**Bordetella pertussis BP2341 Conserved hypothetical lipoprotein**

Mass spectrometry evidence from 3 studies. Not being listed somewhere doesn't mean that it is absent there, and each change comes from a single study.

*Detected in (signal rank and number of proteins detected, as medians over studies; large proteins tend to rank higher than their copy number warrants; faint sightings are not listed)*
- cultured cells — rank 1100 of 1900 (2 studies, 950 to 1200)

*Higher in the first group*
- Bordetella pertussis Tohama I cultured in Steiner-Scholte medium | hfq deletion vs wild type, both in iron-replete medium | quantified only in hfq mutant iron-replete (n=4)

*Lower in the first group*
- Bordetella pertussis Tohama I cultured in Steiner-Scholte medium | hfq deletion vs wild type, both in iron-depleted medium | quantified only in WT iron-depleted (n=4)
- Bordetella pertussis Tohama I cultured in Steiner-Scholte medium | iron-depleted vs iron-replete medium, hfq mutant | quantified only in hfq mutant iron-replete (n=4)